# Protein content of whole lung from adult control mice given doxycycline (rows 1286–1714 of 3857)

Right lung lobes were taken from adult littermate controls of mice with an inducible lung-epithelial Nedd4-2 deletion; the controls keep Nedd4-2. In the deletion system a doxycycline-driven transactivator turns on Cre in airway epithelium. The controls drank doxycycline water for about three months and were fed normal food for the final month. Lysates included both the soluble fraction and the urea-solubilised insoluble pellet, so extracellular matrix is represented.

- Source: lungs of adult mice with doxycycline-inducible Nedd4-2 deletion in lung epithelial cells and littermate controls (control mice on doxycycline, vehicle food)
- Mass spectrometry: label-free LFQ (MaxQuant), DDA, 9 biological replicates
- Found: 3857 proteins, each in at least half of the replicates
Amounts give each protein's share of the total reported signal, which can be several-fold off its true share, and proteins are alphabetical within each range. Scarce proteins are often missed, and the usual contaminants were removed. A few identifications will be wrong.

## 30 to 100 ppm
Gene	Description
Aak1	AP2-associated protein kinase 1
Abca3	Phospholipid-transporting ATPase ABCA3
Abcb1a/Abcb1b	ATP-dependent translocase ABCB1
Abcb6	ATP-binding cassette sub-family B member 6
Abce1	ATP-binding cassette sub-family E member 1
Abcf1	ATP-binding cassette sub-family F member 1
Abhd14b	Putative protein-lysine deacylase ABHD14B
Abhd16a	Phosphatidylserine lipase ABHD16A
Ablim3	Actin-binding LIM protein 3
Aco1	Cytoplasmic aconitate hydratase
Acot1	Acyl-coenzyme A thioesterase 1
Acox1	Peroxisomal acyl-coenzyme A oxidase 1
Acp1	Low molecular weight phosphotyrosine protein phosphatase
Acss1	Acetyl-coenzyme A synthetase 2-like, mitochondrial
Actn2	Alpha-actinin-2
Adgre5	Adhesion G protein-coupled receptor E5
Ago2	Protein argonaute-2
Aip	AH receptor-interacting protein
Ak1	Adenylate kinase isoenzyme 1
Akap13	A-kinase anchor protein 13
Aldh3a1	Aldehyde dehydrogenase, dimeric NADP-preferring
Aldh3a2	Aldehyde dehydrogenase family 3 member A2
Aldh7a1	Alpha-aminoadipic semialdehyde dehydrogenase
Alg5	Dolichyl-phosphate beta-glucosyltransferase
Ankrd44	Serine/threonine-protein phosphatase 6 regulatory ankyrin repeat subunit B
Ano6	Anoctamin-6
Anpep	Aminopeptidase N
Aoc3	Amine oxidase [copper-containing] 3
Aox3	Aldehyde oxidase 3
Ap1g1	AP-1 complex subunit gamma-1
Ap3d1	AP-3 complex subunit delta-1
Apoe	Apolipoprotein E
Aqr	RNA helicase aquarius
Arfgap3	ADP-ribosylation factor GTPase-activating protein 3
Arhgap45	Rho GTPase-activating protein 45
Arhgef18	Rho guanine nucleotide exchange factor 18
Arhgef2	Rho guanine nucleotide exchange factor 2
Armc10	Armadillo repeat-containing protein 10
As3mt	Arsenite methyltransferase
Atad1	Outer mitochondrial transmembrane helix translocase
Atg3	Ubiquitin-like-conjugating enzyme ATG3
Atp1a2	Sodium/potassium-transporting ATPase subunit alpha-2
Atp1b1	Sodium/potassium-transporting ATPase subunit beta-1
Atp6v0d1	V-type proton ATPase subunit d 1
Atp6v1h	V-type proton ATPase subunit H
Atp8a1	Phospholipid-transporting ATPase IA
Atxn2l	Ataxin-2-like protein
Bax	Apoptosis regulator BAX
Bclaf1	Bcl-2-associated transcription factor 1
Bin2	Bridging integrator 2
Blvra	Biliverdin reductase A
Bmpr2	Bone morphogenetic protein receptor type-2
Bsg	Basigin
Btf3	Transcription factor BTF3
Btf3l4	Transcription factor BTF3 homolog 4
Bub3	Mitotic checkpoint protein BUB3
C4b	Complement C4-B
Cad	Multifunctional protein CAD
Caprin1	Caprin-1
Cask	Peripheral plasma membrane protein CASK
Caskin2	Caskin-2
Cav2	Caveolin-2
Cbx1	Chromobox protein homolog 1
Ccar1	Cell division cycle and apoptosis regulator protein 1
Ccar2	Cell cycle and apoptosis regulator protein 2
Cd177	CD177 antigen
Cd38	ADP-ribosyl cyclase/cyclic ADP-ribose hydrolase 1
Cd44	CD44 antigen
Cd47	Leukocyte surface antigen CD47
Cd82	CD82 antigen
Cd93	Complement component C1q receptor
Cdc42ep4	Cdc42 effector protein 4
Celf2	CUGBP Elav-like family member 2
Cetn2	Centrin-2
Cfi	Complement factor I
Cgnl1	Cingulin-like protein 1
Chd4	Chromodomain-helicase-DNA-binding protein 4
Chmp2a	Charged multivesicular body protein 2a
Ckap5	Cytoskeleton-associated protein 5
Ckm	Creatine kinase M-type
Col14a1	Collagen alpha-1(XIV) chain
Comt	Catechol O-methyltransferase
Copb1	Coatomer subunit beta
Cops2	COP9 signalosome complex subunit 2
Cops4	COP9 signalosome complex subunit 4
Cpne3	Copine-3
Cpsf6	Cleavage and polyadenylation specificity factor subunit 6
Cpt1a	Carnitine O-palmitoyltransferase 1, liver isoform
Cr1l	Complement component receptor 1-like protein
Crat	Carnitine O-acetyltransferase
Crocc	Rootletin
Cryl1	Lambda-crystallin homolog
Cryz	Quinone oxidoreductase
Csad	Cysteine sulfinic acid decarboxylase
Csde1	Cold shock domain-containing protein E1
Cse1l	Exportin-2
Csnk2b	Casein kinase II subunit beta
Csrp2	Cysteine and glycine-rich protein 2
Cst3	Cystatin-C
Ctbp1	C-terminal-binding protein 1
Ctsb	Cathepsin B
Ctsz	Cathepsin Z
Cycs	Cytochrome c, somatic
Cyp2s1	Cytochrome P450 2S1
Daam1	Disheveled-associated activator of morphogenesis 1
Dazap1	DAZ-associated protein 1
Dcps	m7GpppX diphosphatase
Ddx19a	ATP-dependent RNA helicase DDX19A
Ddx21	Nucleolar RNA helicase 2
Dmd	Dystrophin
Dock7	Dedicator of cytokinesis protein 7
Dock9	Dedicator of cytokinesis protein 9
Dpp4	Dipeptidyl peptidase 4
Dpysl5	Dihydropyrimidinase-related protein 5
Dync1li2	Cytoplasmic dynein 1 light intermediate chain 2
Dynll1	Dynein light chain 1, cytoplasmic
Eif2a	Eukaryotic translation initiation factor 2A
Eif3f	Eukaryotic translation initiation factor 3 subunit F
Eif4a3	Eukaryotic initiation factor 4A-III
Eif5	Eukaryotic translation initiation factor 5
Elmo1	Engulfment and cell motility protein 1
Eln	Elastin
Endod1	Endonuclease domain-containing 1 protein
Eps15	Epidermal growth factor receptor substrate 15
Epx	Eosinophil peroxidase
Erap1	Endoplasmic reticulum aminopeptidase 1
Exoc8	Exocyst complex component 8
Farp1	FERM, ARHGEF and pleckstrin domain-containing protein 1
Farsb	Phenylalanine--tRNA ligase beta subunit
Fau	Ubiquitin-like FUBI-ribosomal protein eS30 fusion protein
Fis1	Mitochondrial fission 1 protein
Fkbp2	Peptidyl-prolyl cis-trans isomerase FKBP2
Fkbp3	Peptidyl-prolyl cis-trans isomerase FKBP3
Fmo5	Flavin-containing monooxygenase 5
Fxr1	RNA-binding protein FXR1
G3bp2	Ras GTPase-activating protein-binding protein 2
Gak	Cyclin-G-associated kinase
Gcdh	Glutaryl-CoA dehydrogenase, mitochondrial
Gclm	Glutamate--cysteine ligase regulatory subunit
Git1	ARF GTPase-activating protein GIT1
Glipr2	Golgi-associated plant pathogenesis-related protein 1
Gmfg	Glia maturation factor gamma
Gmppb	Mannose-1-phosphate guanylyltransferase catalytic subunit beta
Gmps	GMP synthase [glutamine-hydrolyzing]
Gna13	Guanine nucleotide-binding protein subunit alpha-13
Gnai3	Guanine nucleotide-binding protein G(i) subunit alpha-3
Golga2	Golgin subfamily A member 2
Gpt	Alanine aminotransferase 1
Gpx3	Glutathione peroxidase 3
Grb2	Growth factor receptor-bound protein 2
Grpel1	GrpE protein homolog 1, mitochondrial
Gsk3b	Glycogen synthase kinase-3 beta
Gspt1/Gspt2	Eukaryotic peptide chain release factor GTP-binding subunit ERF3A
Gsta4	Glutathione S-transferase A4
Gulp1	PTB domain-containing engulfment adapter protein 1
H2bc21	Histone H2B type 2-E
H2bc3	Histone H2B type 1-B
H6pd	GDH/6PGL endoplasmic bifunctional protein
Hacd3	Very-long-chain (3R)-3-hydroxyacyl-CoA dehydratase 3
Hars1	Histidine--tRNA ligase, cytoplasmic
Hgs	Hepatocyte growth factor-regulated tyrosine kinase substrate
Hip1r	Huntingtin-interacting protein 1-related protein
Hmgn3	High mobility group nucleosome-binding domain-containing protein 3
Hmgn5	High mobility group nucleosome-binding domain-containing protein 5
Hnrnpdl	Heterogeneous nuclear ribonucleoprotein D-like
Hnrnpll	Heterogeneous nuclear ribonucleoprotein L-like
Homer3	Homer protein homolog 3
Hook3	Protein Hook homolog 3
Hsd17b10	3-hydroxyacyl-CoA dehydrogenase type-2
Hspa2	Heat shock-related 70 kDa protein 2
Hsph1	Heat shock protein 105 kDa
Hyal2	Hyaluronidase-2
Igbp1	Immunoglobulin-binding protein 1
Impdh2	Inosine-5'-monophosphate dehydrogenase 2
Inhca	Inhibitor of carbonic anhydrase
Inpp5b	Type II inositol 1,4,5-trisphosphate 5-phosphatase
Itga2	Integrin alpha-2
Itga2b	Integrin alpha-IIb
Itgav	Integrin alpha-V
Itgb2	Integrin beta-2
Itgb3	Integrin beta-3
Itih1	Inter-alpha-trypsin inhibitor heavy chain H1
Itpa	Inosine triphosphate pyrophosphatase
Kank4	KN motif and ankyrin repeat domain-containing protein 4
Kdsr	3-ketodihydrosphingosine reductase
Kiaa1671	Uncharacterized protein KIAA1671
Klc1	Kinesin light chain 1
Lamtor1	Ragulator complex protein LAMTOR1
Lars1	Leucine--tRNA ligase, cytoplasmic
Lgals9	Galectin-9
Lims2	LIM and senescent cell antigen-like-containing domain protein 2
Llgl2	LLGL scribble cell polarity complex component 2
Lmcd1	LIM and cysteine-rich domains protein 1
Lnpep	Leucyl-cystinyl aminopeptidase
Lonp1	Lon protease homolog, mitochondrial
Lonp2	Lon protease homolog 2, peroxisomal
Lpcat1	Lysophosphatidylcholine acyltransferase 1
Lrpap1	Alpha-2-macroglobulin receptor-associated protein
Lrpprc	Leucine-rich PPR motif-containing protein, mitochondrial
Lrrc47	Leucine-rich repeat-containing protein 47
Lrrfip2	Leucine-rich repeat flightless-interacting protein 2
Lsm3	U6 snRNA-associated Sm-like protein LSm3
Ltbp2	Latent-transforming growth factor beta-binding protein 2
Luc7l2	Putative RNA-binding protein Luc7-like 2
Ly6a	Lymphocyte antigen 6A-2/6E-1
Macrod1	ADP-ribose glycohydrolase MACROD1
Manf	Mesencephalic astrocyte-derived neurotrophic factor
Map1b	Microtubule-associated protein 1B
Mat2a	S-adenosylmethionine synthase isoform type-2
Mbnl1	Muscleblind-like protein 1
Mdp1	Magnesium-dependent phosphatase 1
Me1	NADP-dependent malic enzyme
Metap2	Methionine aminopeptidase 2
Mettl26	Methyltransferase-like 26
Mfge8	Lactadherin
Mmp9	Matrix metalloproteinase-9
Mpo	Myeloperoxidase
Mpp2	MAGUK p55 subfamily member 2
Mrc1	Macrophage mannose receptor 1
Mrc2	C-type mannose receptor 2
Mri1	Methylthioribose-1-phosphate isomerase
Msra	Mitochondrial peptide methionine sulfoxide reductase
Mta2	Metastasis-associated protein MTA2
Mtarc2	Mitochondrial amidoxime reducing component 2
Mtfr1l	Mitochondrial fission regulator 1-like
Myadm	Myeloid-associated differentiation marker
Myct1	Myc target protein 1
Myef2	Myelin expression factor 2
Myl3	Myosin light chain 3
Myo5b	Unconventional myosin-Vb
Napg	Gamma-soluble NSF attachment protein
Nars1	Asparagine--tRNA ligase, cytoplasmic
Nckap1	Nck-associated protein 1
Ndufa10	NADH dehydrogenase [ubiquinone] 1 alpha subcomplex subunit 10, mitochondrial
Ndufa13	NADH dehydrogenase [ubiquinone] 1 alpha subcomplex subunit 13
Ndufc2	NADH dehydrogenase [ubiquinone] 1 subunit C2
Ndufs2	NADH dehydrogenase [ubiquinone] iron-sulfur protein 2, mitochondrial
Necap2	Adaptin ear-binding coat-associated protein 2
Nedd8	Ubiquitin-like protein NEDD8
Nfkb1	Nuclear factor NF-kappa-B p105 subunit
Nfs1	Cysteine desulfurase
Nhlrc2	NHL repeat-containing protein 2
Nipsnap1	Protein NipSnap homolog 1
Nit1	Deaminated glutathione amidase
Nomo1	BOS complex subunit NOMO1
Nosip	Nitric oxide synthase-interacting protein
Nr2f1/Nr2f2	COUP transcription factor 1
Nt5c	5'(3')-deoxyribonucleotidase, cytosolic type
Nudt21	Cleavage and polyadenylation specificity factor subunit 5
Nup210	Nuclear pore membrane glycoprotein 210
Nup98	Nuclear pore complex protein Nup98-Nup96
Ocln	Occludin
Odf2	Outer dense fiber protein 2
Osbp	Oxysterol-binding protein 1
P06330	Ig heavy chain V region AC38 205.12
P4ha1	Prolyl 4-hydroxylase subunit alpha-1
Pafah1b2	Platelet-activating factor acetylhydrolase IB subunit alpha2
Pald1	Paladin
Palmd	Palmdelphin
Pals1	Protein PALS1
Parp1	Poly [ADP-ribose] polymerase 1
Pcna	Proliferating cell nuclear antigen
Pcyox1	Prenylcysteine oxidase 1
Pdap1	28 kDa heat- and acid-stable phosphoprotein
Pdcd5	Programmed cell death protein 5
Pdlim3	PDZ and LIM domain protein 3
Pds5b	Sister chromatid cohesion protein PDS5 homolog B
Pdxdc1	Pyridoxal-dependent decarboxylase domain-containing protein 1
Pdxk	Pyridoxal kinase
Pf4	Platelet factor 4
Pfdn1	Prefoldin subunit 1
Pfdn2	Prefoldin subunit 2
Pfkl	ATP-dependent 6-phosphofructokinase, liver type
Pfkp	ATP-dependent 6-phosphofructokinase, platelet type
Pgp	Glycerol-3-phosphate phosphatase
Phgdh	D-3-phosphoglycerate dehydrogenase
Plcd1	1-phosphatidylinositol 4,5-bisphosphate phosphodiesterase delta-1
Plekha6	Pleckstrin homology domain-containing family A member 6
Plpbp	Pyridoxal phosphate homeostasis protein
Plxdc2	Plexin domain-containing protein 2
Pmm2	Phosphomannomutase 2
Poldip3	Polymerase delta-interacting protein 3
Polr2a	DNA-directed RNA polymerase II subunit RPB1
Ppa1	Inorganic pyrophosphatase
Ppfibp1	Liprin-beta-1
Ppid	Peptidyl-prolyl cis-trans isomerase D
Ppp1ca	Serine/threonine-protein phosphatase PP1-alpha catalytic subunit
Ppp1cc	Serine/threonine-protein phosphatase PP1-gamma catalytic subunit
Ppp1r12c	Protein phosphatase 1 regulatory subunit 12C
Ppp1r7	Protein phosphatase 1 regulatory subunit 7
Ppp2r5a	Serine/threonine-protein phosphatase 2A 56 kDa regulatory subunit alpha isoform
Ppp5c	Serine/threonine-protein phosphatase 5
Preb	Guanine nucleotide-exchange factor SEC12
Prkaa1	5'-AMP-activated protein kinase catalytic subunit alpha-1
Prkacb	cAMP-dependent protein kinase catalytic subunit beta
Prkca	Protein kinase C alpha type
Prkcd	Protein kinase C delta type
Prps1	Ribose-phosphate pyrophosphokinase 1
Prpsap2	Phosphoribosyl pyrophosphate synthase-associated protein 2
Psap	Prosaposin
Psip1	PC4 and SFRS1-interacting protein
Psma3	Proteasome subunit alpha type-3
Psmd1	26S proteasome non-ATPase regulatory subunit 1
Psmd11	26S proteasome non-ATPase regulatory subunit 11
Psmd12	26S proteasome non-ATPase regulatory subunit 12
Psmd13	26S proteasome non-ATPase regulatory subunit 13
Psmd14	26S proteasome non-ATPase regulatory subunit 14
Psmd3	26S proteasome non-ATPase regulatory subunit 3
Psmd6	26S proteasome non-ATPase regulatory subunit 6
Psme1	Proteasome activator complex subunit 1
Pspc1	Paraspeckle component 1
Ptgr1	Prostaglandin reductase 1
Ptpn6	Tyrosine-protein phosphatase non-receptor type 6
Ptpn9	Tyrosine-protein phosphatase non-receptor type 9
Ptprc	Receptor-type tyrosine-protein phosphatase C
Puf60	Poly(U)-binding-splicing factor PUF60
Pycr2	Pyrroline-5-carboxylate reductase 2
Q6PIU9	Uncharacterized protein FLJ45252 homolog
Q8C3W1	Uncharacterized protein C1orf198 homolog
Q91V76	Ester hydrolase C11orf54 homolog
Rab8a	Ras-related protein Rab-8A
Rala	Ras-related protein Ral-A
Raly	RNA-binding protein Raly
Ramp2	Receptor activity-modifying protein 2
Rars1	Arginine--tRNA ligase, cytoplasmic
Rbbp4	Histone-binding protein RBBP4
Rbbp9	Serine hydrolase RBBP9
Rbm3	RNA-binding protein 3
Rbm8a	RNA-binding protein 8A
Rcsd1	CapZ-interacting protein
Rhob	Rho-related GTP-binding protein RhoB
Rhoc	Rho-related GTP-binding protein RhoC
Rpl10a	Large ribosomal subunit protein uL1
Rpl27	Large ribosomal subunit protein eL27
Rpl35	Large ribosomal subunit protein uL29
Rps13	Small ribosomal subunit protein uS15
Rps15	Small ribosomal subunit protein uS19
Rps18	Small ribosomal subunit protein uS13
Rps27a	Ubiquitin-ribosomal protein eS31 fusion protein
Rps28	Small ribosomal subunit protein eS28
Rsu1	Ras suppressor protein 1
S100a13	Protein S100-A13
S100g	Protein S100-G
Scamp1	Secretory carrier-associated membrane protein 1
Scfd1	Sec1 family domain-containing protein 1
Scrib	Protein scribble homolog
Scrn1	Secernin-1
Sec23a	Protein transport protein Sec23A
Sec23b	Protein transport protein Sec23B
Sec23ip	SEC23-interacting protein
Septin10	Septin-10
Set	Protein SET
Sf3a3	Splicing factor 3A subunit 3
Sf3b5	Splicing factor 3B subunit 5
Sftpd	Pulmonary surfactant-associated protein D
Sfxn1	Sideroflexin-1
Sgcd	Delta-sarcoglycan
Sgpl1	Sphingosine-1-phosphate lyase 1
Sgta	Small glutamine-rich tetratricopeptide repeat-containing protein alpha
Shroom3	Protein Shroom3
Sipa1	Signal-induced proliferation-associated protein 1
Slc12a2	Solute carrier family 12 member 2
Slc12a7	Solute carrier family 12 member 7
Slc16a1	Monocarboxylate transporter 1
Slc25a10	Mitochondrial dicarboxylate carrier
Slc3a2	Amino acid transporter heavy chain SLC3A2
Slc6a14	Sodium- and chloride-dependent neutral and basic amino acid transporter B(0+)
Smarca2	SWI/SNF-related matrix-associated actin-dependent regulator of chromatin subfamily A member 2
Smarca5	SWI/SNF-related matrix-associated actin-dependent regulator of chromatin subfamily A member 5
Snrnp40	U5 small nuclear ribonucleoprotein 40 kDa protein
Snrnp70	U1 small nuclear ribonucleoprotein 70 kDa
Snrpa	U1 small nuclear ribonucleoprotein A
Snrpc	U1 small nuclear ribonucleoprotein C
Snrpd1	Small nuclear ribonucleoprotein Sm D1
Snw1	SNW domain-containing protein 1
Snx12	Sorting nexin-12
Snx9	Sorting nexin-9
Son	Protein SON
Sord	Sorbitol dehydrogenase
Spag9	C-Jun-amino-terminal kinase-interacting protein 4
Spata18	Mitochondria-eating protein
Srprb	Signal recognition particle receptor subunit beta
Srsf10	Serine/arginine-rich splicing factor 10
Srsf4	Serine/arginine-rich splicing factor 4
Ssb	Lupus La protein homolog
Stat1	Signal transducer and activator of transcription 1
Stim1	Stromal interaction molecule 1
Stk24	Serine/threonine-protein kinase 24
Stx4	Syntaxin-4
Supt16h	FACT complex subunit SPT16
Syne1	Nesprin-1
Synpo2	Synaptopodin-2
Tacstd2	Tumor-associated calcium signal transducer 2
Taok3	Serine/threonine-protein kinase TAO3
Tars1	Threonine--tRNA ligase 1, cytoplasmic
Tax1bp3	Tax1-binding protein 3
Tcea1	Transcription elongation factor A protein 1
Tcerg1	Transcription elongation regulator 1
Tcof1	Treacle protein
Thop1	Thimet oligopeptidase
Timm9	Mitochondrial import inner membrane translocase subunit Tim9
Tmcc2	Transmembrane and coiled-coil domains protein 2
Tmed4	Transmembrane emp24 domain-containing protein 4
Tmed9	Transmembrane emp24 domain-containing protein 9
Tmem100	Transmembrane protein 100
Tmod2	Tropomodulin-2
Tnnc1	Troponin C, slow skeletal and cardiac muscles
Tom1	Target of Myb1 membrane trafficking protein
Tom1l2	TOM1-like protein 2
Top2b	DNA topoisomerase 2-beta
Tp53bp2	Apoptosis-stimulating of p53 protein 2
Tpp2	Tripeptidyl-peptidase 2
Tppp	Tubulin polymerization-promoting protein
Tra2b	Transformer-2 protein homolog beta
Trap1	Heat shock protein 75 kDa, mitochondrial
Trim25	E3 ubiquitin/ISG15 ligase TRIM25
Triobp	TRIO and F-actin-binding protein
Ttc38	Tetratricopeptide repeat protein 38
Tubb4a	Tubulin beta-4A chain
Txndc17	Thioredoxin domain-containing protein 17
Ubap2l	Ubiquitin-associated protein 2-like
Ube2i	SUMO-conjugating enzyme UBC9
Ube2m	NEDD8-conjugating enzyme Ubc12
Ube2v2	Ubiquitin-conjugating enzyme E2 variant 2
Ufm1	Ubiquitin-fold modifier 1
Uqcrq	Cytochrome b-c1 complex subunit 8
Vps4b	Vacuolar protein sorting-associated protein 4B
Wdfy1	WD repeat and FYVE domain-containing protein 1
Zc3hav1	Zinc finger CCCH-type antiviral protein 1